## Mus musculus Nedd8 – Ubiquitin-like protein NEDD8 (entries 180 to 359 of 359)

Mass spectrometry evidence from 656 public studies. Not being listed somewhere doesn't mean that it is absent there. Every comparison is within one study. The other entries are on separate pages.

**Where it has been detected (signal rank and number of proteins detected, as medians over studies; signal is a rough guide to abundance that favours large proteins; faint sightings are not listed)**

hippocampal CA pyramidal cell layer: no. 1400 of 3800 (1 study)
hippocampal neurons: no. 2000 of 7300 (2 studies, 1700 to 2300)
cortical neurons (Mus musculus with West Nile virus): no. 1600 of 4800 (1 study)
NSC-34 cells: no. 1900 of 6300 (1 study)
Hoxb8-FL cells: no. 1200 of 2600 (1 study)
bEnd.3 cells: no. 1700 of 5300 (2 studies, 680 to 2800)
C2C12 cells: no. 1900 of 6100 (2 studies, 910 to 2800)
MH22a cells: no. 1900 of 6300 (1 study)
adipose tissue: no. 2000 of 6500 (1 study)
kidney medullary cells: no. 1600 of 4200 (1 study)
spermatogonia: no. 1700 of 4600 (1 study)
dentate gyrus granule cell layer: no. 1500 of 3700 (1 study)
naive CD4+ T cells: no. 1400 of 3100 (1 study)
cytotoxic T cells: no. 2000 of 6600 (5 studies, 1400 to 2800)
intestinal epithelial cells: no. 2200 of 7300 (1 study)
mammary xenograft tumor (Homo sapiens with Mus musculus): no. 2300 of 8100 (1 study)
marginal zone B cells: no. 1800 of 4900 (1 study)
splenic marginal zone B cells: no. 1800 of 4900 (1 study)
colon: no. 1600 of 3700 (10 studies, middle half 820 to 1700)
skin fibroblasts: no. 1900 of 5400 (1 study)
N9 microglia: no. 2100 of 6300 (1 study)
neural retina: no. 1900 of 5300 (1 study)
retinal progenitor cells: no. 1800 of 4700 (1 study)
embryo: no. 2000 of 5400 (2 studies, 1200 to 2700)
heart infarct border zone: no. 1400 of 2900 (1 study)
dorsal root ganglion: no. 2400 of 7900 (3 studies, 2100 to 2500)
sciatic nerve: no. 2200 of 6400 (5 studies, 680 to 3600)
lung fibroblasts: no. 2300 of 7100 (1 study)
preCFU-E bone marrow progenitors: no. 1800 of 4400 (1 study)
activated splenocytes: no. 2000 of 5000 (1 study)
prefrontal cortex: no. 2100 of 5600 (4 studies, 1700 to 2500)
cultured hippocampal neurons: no. 1900 of 4400 (1 study)
EpH4 cells: no. 1200 of 1800 (1 study)
liver sinusoidal endothelial cells: no. 2300 of 6500 (1 study)
J774A.1 cells: no. 2200 of 5900 (1 study)
intestinal organoids: no. 2100 of 5300 (2 studies, 1100 to 3100)
primary neurons: no. 2700 of 9200 (1 study)
Ba/F3 cells: no. 1900 of 4300 (2 studies, 1300 to 2500)
muscle: no. 1700 of 3500 (2 studies, 1600 to 1900)
cecal submucosal edema: no. 1300 of 2100 (1 study)
LM3 cells: no. 2300 of 5800 (1 study)
bone marrow-derived macrophages (Mus musculus with Mycobacterium avium): no. 1400 of 2100 (1 study)
fibroblasts: no. 2400 of 6400 (2 studies, 1800 to 3000)
calvaria: no. 2100 of 4600 (1 study)
KPK cells: no. 1900 of 3700 (1 study)
reprogrammed hepatocytes: no. 2000 of 3800 (1 study)
alveolar macrophages: no. 2000 of 4000 (1 study)
lung tumor: no. 2300 of 5000 (2 studies, 1600 to 3100)
preosteoclasts: no. 2500 of 5600 (1 study)
blastocyst: no. 2200 of 4400 (3 studies, 690 to 2900)
colon (Mus musculus with Citrobacter rodentium): no. 2300 of 4700 (1 study)
cortical GFP-negative cells: no. 2100 of 3900 (2 studies, 1100 to 3100)
preMegE bone marrow progenitors: no. 2200 of 4200 (1 study)
bone marrow-derived dendritic cells (Mus musculus with Murine coronavirus): no. 1700 of 2600 (1 study)
cortico-hippocampal neurons: no. 2100 of 3800 (1 study)
nucleus pulposus: no. 2300 of 4300 (1 study)
diaphragm: no. 2700 of 6100 (1 study)
CLU177 cells: no. 2200 of 4100 (1 study)
spinal cord neural stem cells: no. 2500 of 5400 (1 study)
visceral adipose tissue: no. 3300 of 8700 (1 study)
blood basophils: no. 2100 of 3700 (1 study)
Th2 cells: no. 3000 of 7200 (2 studies, 2000 to 3900)
head: no. 2700 of 5800 (1 study)
reticulocytes: no. 1800 of 2700 (1 study)
lung neutrophils: no. 2200 of 3800 (1 study)
ventral tegmental area: no. 2000 of 3200 (1 study)
synovial fluid cells: no. 2000 of 3100 (1 study)
Hoxb8 progenitor cells: no. 2500 of 4800 (1 study)
IMG microglial cells: no. 3200 of 7700 (2 studies, 2700 to 3700)
hepatocytes: no. 3000 of 6600 (3 studies, 1200 to 3100)
spleen B cells: no. 2800 of 5900 (2 studies, 1600 to 4000)
cecum: no. 2400 of 4200 (1 study)
B cells: no. 3100 of 6800 (2 studies, 1800 to 4300)
intestinal crypts: no. 2400 of 4100 (1 study)
mIMCD-3 cells: no. 2700 of 5100 (2 studies, 1600 to 3800)
subcutaneous adipose tissue: no. 3500 of 8700 (1 study)
sublingual gland: no. 2400 of 3900 (1 study)
Neuro-2a cells: no. 3200 of 6900 (3 studies, 1300 to 4300)
circle of Willis: no. 2500 of 4000 (1 study)
submandibular gland: no. 2500 of 3900 (1 study)
liver endothelial cells: no. 2600 of 4100 (1 study)
bone marrow monocytes: no. 2700 of 4100 (1 study)
lymph node T cells: no. 3500 of 7000 (1 study)
gastruloids: no. 3000 of 5000 (1 study)
paw skin: no. 3500 of 6900 (2 studies, 1900 to 5100)
Hoxb8-derived neutrophils: no. 2700 of 3900 (1 study)
AML cells: no. 3200 of 5600 (1 study)
thoracic aorta: no. 3900 of 7900 (1 study)
LLC cells: no. 3300 of 5500 (1 study)
B16 cells: no. 3400 of 5600 (1 study)
colon epithelial cells: no. 3400 of 5800 (4 studies, 1800 to 5400)
colon epithelium (Mus musculus with Citrobacter rodentium): no. 3700 of 6300 (1 study)
embryo head: no. 4200 of 7400 (1 study)
MEF cells: no. 3500 of 5100 (1 study)
ML-1 cells: no. 4300 of 7100 (1 study)
proximal colon: no. 3900 of 5900 (1 study)
distal colon: no. 4000 of 6000 (1 study)
posterior presomitic mesoderm: no. 4500 of 7400 (1 study)
somites: no. 4600 of 7500 (1 study)
anterior presomitic mesoderm: no. 4900 of 7500 (1 study)

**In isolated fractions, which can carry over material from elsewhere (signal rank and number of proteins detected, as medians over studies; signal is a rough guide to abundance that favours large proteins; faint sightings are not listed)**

gonadal white adipocytes, culture medium: no. 320 of 6900 (1 study)
skeletal muscle, soluble fraction: no. 300 of 3100 (1 study)
brain microvessels, microvascular fragments: no. 530 of 9100 (1 study)
blood serum, VLDL: no. 200 of 960 (1 study)
fibroblasts, culture medium: no. 290 of 1900 (2 studies, 83 to 500)
mesothelial cells, cytosol: no. 460 of 4200 (1 study)
bone marrow neutrophils, neutrophil extracellular traps (Mus musculus with SFTS virus): no. 480 of 4200 (1 study)
bone marrow neutrophils, neutrophil extracellular traps: no. 670 of 4600 (1 study)
cortical neuron soma, soma: no. 750 of 5800 (1 study)
cancer-associated fibroblasts, culture medium: no. 610 of 3400 (1 study)
hepatic stellate cells, cytosol: no. 640 of 3100 (1 study)
cortical cultures, culture medium (Mus musculus with Human alphaherpesvirus 1): no. 600 of 2600 (1 study)
bone marrow, cytoplasm: no. 1000 of 7300 (1 study)
cortical cultures, culture medium: no. 590 of 2500 (1 study)
inferior colliculus, synaptosome-enriched P2 fraction: no. 860 of 4700 (1 study)
cortical neuron neurites, neurites: no. 870 of 4500 (1 study)
RAW264.7 cells, phagosomes: no. 780 of 2800 (1 study)
cerebral cortex, synaptoneurosomes: no. 1400 of 8600 (1 study)
embryonic stem cells, nucleus: no. 960 of 4200 (1 study)
MH-S cells, extracellular vesicles: no. 1000 of 4300 (1 study)
astrocytes, culture medium: no. 910 of 3400 (1 study)
hippocampus, cytosol: no. 1500 of 7800 (1 study)
brain, synaptoneurosomes: no. 1100 of 4300 (1 study)
embryonic stem cells, chromatin: no. 1600 of 7900 (1 study)
small intestinal epithelial cells, cytosol: no. 1300 of 4900 (1 study)
liver, cytoplasm: no. 1500 of 6600 (1 study)
striatum, synaptosomes: no. 1700 of 7800 (1 study)
cerebral cortex, cytosol: no. 1800 of 8200 (1 study)
hippocampus, synaptosomes: no. 1900 of 6600 (2 studies, 1400 to 2400)
cerebral cortex, synaptosomes: no. 2400 of 8100 (1 study)

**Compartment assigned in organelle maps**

cytoplasm (UniProt gives nucleus): liver

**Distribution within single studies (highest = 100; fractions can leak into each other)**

thymus 100, kidney 70, spleen 41, lung 18
MII oocytes 100, late 2-cell embryo 98, late 1-cell embryo 66, 4-cell embryo 66, down to blastocyst 41
heart 100, kidney 85, liver 77, skeletal muscle 71, down to spleen 12

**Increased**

secreted proteins in concentrated culture supernatant of mouse 9091 pancreatic cancer cells; trametinib plus nintedanib (3 days) vs untreated: 2.2-fold (n=3)
secreted proteins in concentrated culture supernatant of mouse 9091 pancreatic cancer cells; trametinib plus nintedanib (7 days) vs untreated: 1.8-fold (n=3)
primary B cells from mouse lymph nodes, activated in culture; rapamycin vs no rapamycin, both with anti-IgM + anti-CD40 + IL-4: 1.7-fold (n=3)
cultured early preimplantation embryos of mice; cycloheximide (12 h) vs untreated (12 h): 1.6-fold (n=2)
mouse E14Tg2a embryonic stem cells; CHIR99021 only (PD0325901 withdrawn) for 1 day vs 2iL: 3.2-fold (n=3)
mouse E14Tg2a embryonic stem cells; PD0325901 only (CHIR99021 withdrawn) for 1 day vs 2iL: 4.9-fold (n=3)
frontal cortex of adult male C57BL/6 mice; chronic restraint stress vs no stress, both on Western diet: quantified only in Western diet + stress (n=8)
hearts of 26-day-old Bud23 fl/fl mice; Bud23 knockout (Mck-Cre) vs Cre-negative littermate control: quantified only in Bud23 knockout (n=3)
inguinal white adipose tissue of adult male C57BL/6J mice; high-fat diet-induced obesity vs chow-fed control: 1.9-fold (n=5)
cultured primary mouse mast cells; IL-4 vs untreated: 1.5-fold (n=4)
cultured primary mouse mast cells; IgE and IL-4 vs untreated: 1.7-fold (n=4)
oocytes isolated from mouse ovaries; postnatal day 15 vs day 10: 1.6-fold (n=6)
24 h urine collections from adult LRP2(fl/fl);apoE-Cre mice; proximal tubule megalin deletion vs Cre-negative control, before cardiac arrest and CPR: 4.6-fold (n=2)

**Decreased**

CD19+ B cells sorted from lymph nodes of adult C57BL/6 mice; LPS and IL-4 (24 h) vs naive: 1.7-fold (n=3)
CD8+ T cells from wild-type mice; CD3/CD28 stimulation for 48 h vs not stimulated, Foxk1 knockout: 1.6-fold (n=4)
EpCAM+ colonic epithelial cells sorted from distal colon of C57BL/6 mice; wild-type C. rodentium-attached cells (6 dpi) vs uninfected: 2-fold (n=3)
EpCAM+ colonic epithelial cells sorted from distal colon of C57BL/6 mice; CRM12 C. rodentium-attached cells (6 dpi) vs uninfected: 1.7-fold (n=3)
EpCAM+ colonic epithelial cells sorted from distal colon of C57BL/6 mice; C. rodentium-attached vs non-attached cells, wild-type infection at 6 dpi: 1.7-fold (n=3)
mouse embryonic fibroblasts and early iPSC colonies during reprogramming with Yamanaka factors; CYLD-deficient vs wild-type, day 3 of reprogramming: 2.4-fold (n=3)
mouse embryonic fibroblasts and early iPSC colonies during reprogramming with Yamanaka factors; CYLD-deficient vs wild-type, day 4 of reprogramming: 2.6-fold (n=3)
Slc33a1 knockout KPK mouse lung cancer cells; Slc33a1 knockout with empty vector vs Slc33a1 cDNA add-back: 1.4-fold (n=3)
liver of adult male B6129SF1/J mice; Western diet with sugar water vs low-fat control diet: 2.1-fold (n=10)
acutely isolated (CD11b MACS) microglia from mice; Cln3Δex7/8 homozygous vs control, at 12 months of age: 1.8-fold (n=4)
mouse NIH/3T3 fibroblasts; cycloheximide vs control: 3.7-fold (n=4)
pancreas of mice; cerulein-induced acute pancreatitis vs sham: 1.7-fold (n=6)
YFP-high sorted Purkinje neurons of mice; Mfn2 knockout vs control, at 8 weeks: 1.6-fold (n=3)
serum-free conditioned medium of mouse RAW264.7 macrophage cells; DMXAA (4 h) vs DMSO: 1.5-fold (n=3)
spinal cord of mice; spinal cord injury (7 days) vs sham: quantified only in Sham (n=3)
murine T cells; hypoxia vs normoxia, wild type: 1.9-fold (n=4)

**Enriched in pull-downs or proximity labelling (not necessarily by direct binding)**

streptavidin pull-downs from mouse embryonic stem cells stably expressing BirA* fusion proteins; BirA*-LSD1 pull-down vs BirA*-NLS, retinoic acid for 24 h: 5-fold (n=4)
anti-FLAG pull-downs from crosslinked chromatin of mouse embryonic stem cells; wild-type Morc3-3xFLAG rescue pull-down vs untagged control pull-down: quantified only in Morc3 wt rescue (n=3)
anti-HA lysosome immunoprecipitates from mouse Neuro-2a neuroblastoma cells; TMEM192-3xHA anti-HA LysoIP vs untagged background, cells without human APOE: 730-fold (n=3)

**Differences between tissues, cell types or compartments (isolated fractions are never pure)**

Mus musculus; brain capillary fraction vs whole brain lysate: 6.7-fold lower (n=4)
Mus musculus; isolated brain endothelial cells vs full brain tissue: 1.7-fold lower (n=4)
Mus musculus; GFP-positive interneurons vs GFP-negative cells, both from sham mice: 1.8-fold higher (n=6)
Mus musculus; hippocampus vs cerebral cortex: 1.6-fold higher (n=16)
Mus musculus; kidney vs brain: 1.7-fold lower (n=2)
Mus musculus; kidney vs brain: 1.5-fold lower (n=2)
Mus musculus; liver vs brain: 1.5-fold lower (n=2)
Mus musculus; lung vs kidney: 3.8-fold lower (n=3)
mouse neural stem cells; nucleus vs cytosol: 2-fold lower (n=4)
Mus musculus; pDC vs cDC2: 1.9-fold higher (n=4)
Mus musculus; epithelial cell-enriched fraction vs whole jejunum tissue: 2-fold lower (n=9)
soleus muscle of mice, dissected into parts; tendon vs central muscle: 2-fold lower (n=4)
soleus muscle of mice, dissected into parts; tendon vs muscle-tendon junction: 2-fold lower (n=4)
Mus musculus; thymus vs spleen: 2.1-fold higher (n=3)